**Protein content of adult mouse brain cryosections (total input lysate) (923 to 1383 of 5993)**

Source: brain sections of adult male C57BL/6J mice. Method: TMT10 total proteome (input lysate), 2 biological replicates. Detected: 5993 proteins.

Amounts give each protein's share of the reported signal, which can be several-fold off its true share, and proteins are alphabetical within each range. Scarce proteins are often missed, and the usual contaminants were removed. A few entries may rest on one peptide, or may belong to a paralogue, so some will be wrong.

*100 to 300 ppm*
- Abcb1a
- Abcb8
- Abcd3
- Abce1
- Acad8
- Acadsb
- Acsf2
- Acsf3
- Actr3b
- Adcy9
- Agap2
- Agrn
- Ahcyl2
- Ajm1
- Ak3
- Akr1b1
- Akr1b10
- Alg2
- Anln
- Anxa7
- Ap1m1
- Ap3b1
- Apeh
- App
- Appl2
- Araf
- Arfgap2
- Arfgef2
- Arhgap35
- Arhgef7
- Arpc4
- Asap1
- Atg2b
- Atp13a1
- Atp1b3
- Atp2a3
- Atp5d
- Atp6v0c
- Atp6v1d
- Atp9a
- Atrx
- Atxn2
- Bcap31
- Bcas1
- Bcat2
- Bclaf1
- Bcr
- Birc6
- Bltp3b
- Blvra
- Bpnt1
- Braf
- Brsk2
- Bub3
- Bzw1
- C4b
- Cab39
- Cacna1a
- Cacna1e
- Cacna2d2
- Cad
- Cadm2
- Cald1
- Capn1
- Caprin1
- Capza2
- Cavin1
- Cbr1
- Ccdc177
- Cct6a
- Cdc42
- Cdh2
- Cdipt
- Cdk5
- Cend1
- Cep170b
- Cfl2
- Chchd3
- Chd4
- Chm
- Clmn
- Clstn1
- Clu
- Cmas
- Cnot1
- Cntn2
- Cobll1
- Cops2
- Coro1b
- Cox5b
- Cox6b1
- Cox6c
- Cp
- Cpe
- Csnk2a1
- Ctnna1
- Ctnnb1
- Ctnnd1
- Cul4b
- Cyp46a1
- D430041D05Rik
- Daam1
- Daam2
- Dctn2
- Dctn4
- Ddx39b
- Ddx42
- Ddx6
- Decr1
- Dhrs4
- Dip2a
- Dis3l2
- Dlgap2
- Dnajc11
- Dnajc13
- Dock1
- Dock3
- Dock7
- Dock9
- Dync1li1
- E9QAZ2 – Ribosomal protein L15
- Eef1b
- Eef1d
- Efl1
- Efr3b
- Eif2s1
- Eif3d
- Eif4a3
- Eif4g2
- Eif4g3
- Emc1
- Eml1
- Enpep
- Epb41
- Ephx1
- Ephx2
- Eps15
- Eps15l1
- Erbb2ip
- Ergic1
- Etf1
- Exoc2
- Exoc5
- Ezr
- Fam213a
- Fbxl16
- Fbxo41
- Fgb
- Fgg
- Flii
- Flot1
- Fn1
- Folh1
- Fsd1
- G6pdx
- Gaa
- Gabbr1
- Gabrb2
- Gak
- Gapvd1
- Gclc
- Git1
- Gk
- Glg1
- Glod4
- Gm15800
- Gm27029
- Gna11
- Gnas
- GOLGA7B
- Golgb1
- Gps1
- Grb2
- Grhpr
- Grin2a
- Grm5
- Gsr
- Gstm1
- Gstm5
- Gucy1a2
- Gucy1b1
- Gusb
- H1-1
- H1-2
- Hagh
- Hdgf
- Hdgfl3
- Hectd1
- Hepacam
- Hip1r
- Hmgb1
- Hnrnpdl
- Hsd17b12
- Hsdl2
- Hspa2
- Hspe1
- Hycc2
- Inpp4a
- Inpp5f
- Ipo4
- Ipo5
- Itsn2
- Jup
- Kars
- Kbtbd11
- Kcnd2
- Kctd16
- Khdrbs1
- Khsrp
- Kpna3
- Kras
- Ktn1
- L2hgdh
- Lama1
- Lamb1
- Letm1
- Lin7a
- Llgl1
- Lmo7
- Lrrc59
- Lrrc7
- Ly6h
- Map1lc3a
- Mapre2
- Mat2a
- Me1
- Me3
- Mia3
- Micu1
- Mink1
- Mlec
- Mmut
- Mon2
- Mtcl3
- Mtdh
- Mtmr2
- Mtnd4
- Mug1
- Myef2
- Mylk
- Myo1c
- Myo9b
- Naa15
- Nadk2
- Nampt
- Napb
- Nars1
- Ndufa12
- Ndufb5
- Ndufs4
- Ndufs7
- Ndufv2
- Ndufv3
- Nebl
- Necap1
- Neo1
- Nfs1
- Nisch
- Nlgn3
- Nnt
- Nop58
- Nploc4
- Nptx1
- Nrgn
- Nrxn2
- Nt5dc3
- Ntrk2
- Nudt3
- Oat
- Ola1
- Opcml
- Osbpl8
- Pa2g4
- Pabpc1
- Pabpc4
- Pak1
- Pakap
- Park7
- Parp1
- Pcyox1
- Pde1b
- Pdia6
- Pds5b
- Pepd
- Pfn2
- Pgam1
- Pgm2
- Phka1
- Pitrm1
- Plpp3
- Plxna1
- Plxnb2
- Polr2a
- Polr2b
- Ppa1
- Ppa2
- Ppif
- Ppm1e
- Ppp6r3
- Prkce
- Prmt1
- Prodh
- Prp4k
- Prpf19
- Prpsap2
- Prrc2c
- Prrt2
- Prrt3
- Prune1
- Psma1
- Psma4
- Psmb2
- Psmb7
- Psmc5
- Psmd11
- Psmd12
- Psmd14
- Psmd5
- Ptcd3
- Ptk2
- Ptpa
- Ptpn9
- Ptprd
- Purb
- Qars1
- Rab11fip5
- Rab14
- Rab15
- Rab18
- Rab3gap1
- Rab6a
- Rabggta
- Rack1
- Ralgapa1
- Ralgapb
- Raly
- Rap1gap
- Rasgrf2
- Rbbp4
- Rbm26
- Reep5
- Rnf213
- Rnh1
- Rnpep
- Rock1
- Rpl13a
- Rpl17
- Rpl18a
- Rpl26
- Rpl4
- Rpl7a
- Rplp0
- Rps20
- Rps23
- Rps24
- Rptor
- Rtcb
- Ruvbl1
- Sart3
- Scai
- Scamp4
- Sccpdh
- Septin6
- Serbp1
- Sf3b3
- Sh3gl2
- Sh3glb2
- Sipa1l1
- Skp1
- Skt
- Slc1a6
- Slc24a2
- Slc25a1
- Slc25a25
- Slc38a1
- Slc38a3
- Slc39a10
- Slc44a1
- Slc6a17
- Slc7a14
- Slk
- Sltm
- Snap47
- Sncg
- Snx27
- Snx5
- Sorbs1
- Sorl1
- Spta1
- Srp54
- Srrt
- Srsf3
- Srsf4
- Srsf5
- Strn
- Strn3
- Stxbp3
- Stxbp5l
- Sugt1
- Supt16
- Sv2b
- Syn3
- Synpr
- Synrg
- Syt7
- Tagln3
- Tbc1d9b
- Tenm4
- Tgm2
- Them4
- Thop1
- Thy1
- Tm9sf2
- Tmem109
- Tmem214
- Tmpo
- Tmx3
- Tnik
- Tnks1bp1
- Tom1l2
- Tomm40
- Top1
- Trap1
- Trappc8
- Trappc9
- Trim9
- Tspan2
- Ttc7b
- Tuba8
- Tubb2a
- Tubb5
- Tubgcp4
- Twf1
- Txnrd2
- U2surp
- Uba2
- Uba6
- Ube2n
- Unc13a
- Uqcrq
- Usp15
- Usp47
- Vamp2
- Vapa
- Vapb
- Vat1
- Vps11
- Vps26a
- Vps35l
- Vps52
- Wasf2
- Wbp2
- Wdr48
- Wfs1
- Xdh
- Xpnpep1
- Zdhhc5
- Zfp638
- Zfp780b
- Zfr
- Zzef1